# Nuclear RNA export factor 1 (sbr), Drosophila melanogaster

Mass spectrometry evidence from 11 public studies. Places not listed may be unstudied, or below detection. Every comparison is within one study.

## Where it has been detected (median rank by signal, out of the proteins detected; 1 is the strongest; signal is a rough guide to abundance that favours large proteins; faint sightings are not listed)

S2R+ cells  no. 1600 of 4200 (1 study)
preblastoderm embryo extract  no. 1400 of 2500 (1 study)
prepupa  no. 3900 of 6900 (1 study)
head  no. 3700 of 5800 (2 studies, 3600 to 3700)
testis  no. 3800 of 5700 (1 study)

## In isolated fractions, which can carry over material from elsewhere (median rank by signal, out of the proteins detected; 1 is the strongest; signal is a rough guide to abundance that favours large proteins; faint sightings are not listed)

embryo, nuclear matrix  no. 260 of 1300 (1 study)
embryo, nucleus  no. 720 of 3600 (1 study)
Kc167 cells, nucleus  no. 980 of 3600 (1 study)
L2-4 cells, final pellet  no. 970 of 3300 (1 study)

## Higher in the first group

0 h RPF vs -4 h RPF — midguts of w1118 Drosophila melanogaster animals — 1.6x (n=4)